HexCer 18:1;O2/22:1

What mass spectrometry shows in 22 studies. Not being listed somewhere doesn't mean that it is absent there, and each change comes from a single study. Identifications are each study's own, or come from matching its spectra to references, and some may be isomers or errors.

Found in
- liver (Mus musculus) [5 studies]
- brain (Mus musculus) [2 studies]
- basal ganglia (Mus musculus) [2 studies]
- cerebellum (Mus musculus) [2 studies]
- hippocampus (Mus musculus) [2 studies]
- hypothalamus (Mus musculus) [2 studies]
- medulla (Mus musculus) [2 studies]
- midbrain (Mus musculus) [2 studies]
- pons (Mus musculus) [2 studies]
- thalamus (Mus musculus) [2 studies]
- liver tumor (Mus musculus) [2 studies]
- cerebrum (Mus musculus) [2 studies]
- dermal fibroblasts (Homo sapiens) [1 study]
- bone (Homo sapiens) [1 study]
- superior frontal white matter (Homo sapiens) [1 study]
- superior parietal white matter (Homo sapiens) [1 study]
- hippocampus (Homo sapiens) [1 study]
- T3M4 cells (Homo sapiens) [1 study]
- RCC4 cells (Homo sapiens) [1 study]
- cerebral cortex (Mus musculus) [1 study]
- olfactory bulb (Mus musculus) [1 study]
- blood serum (Mus musculus) [1 study]
- blood serum (Mus musculus with Toxoplasma gondii) [1 study]
- mPDAC1 cells (Mus musculus) [1 study]
- pancreatic cancer cells (Mus musculus) [1 study]
- spinal cord (Mus musculus) [1 study]
- optic tectum (Xenopus laevis) [1 study]

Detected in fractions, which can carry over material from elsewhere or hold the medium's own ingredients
- SH-SY5Y cells, endolysosomes (Homo sapiens) [1 study]
- SK-MEL-28 cells, extracellular vesicles (Homo sapiens) [1 study]

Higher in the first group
- lauric acid-rich diet vs normal chow, both with vehicle — plasma of female mice with experimental autoimmune encephalomyelitis — 3.1x (n=9)
- trans vs cis unsaturated high-fat diet — liver of Ldlr-/- mice fed a high-fat diet — 5.4x (n=9)
- lipid-depleted vs lipid-replete serum, in RPMI — KrasG12D; Trp53-null mouse pancreatic ductal adenocarcinoma cells (mPDAC1) cultured in RPMI-1640 — 5x (n=3)
- arginine supplementation (1.149 mM) vs none, in TIFM with lipid-replete serum — KrasG12D; Trp53-null mouse pancreatic ductal adenocarcinoma cells (mPDAC1) cultured in TIFM supplemented with 1.149 mM arginine vs KrasG12D; Trp53-null mouse pancreatic ductal adenocarcinoma cells (mPDAC1) cultured in TIFM — 1.7x (n=3)

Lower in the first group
- Toxoplasma gondii infection (7 weeks) vs uninfected — serum of adult male C57BL/6 mice 7 weeks after infection or mock infection — 1.9x (n=9)
- sulfatide deficiency vs control, both Trem2 knockout — cerebrum of adult CST fl/fl mice — 2x (n=4)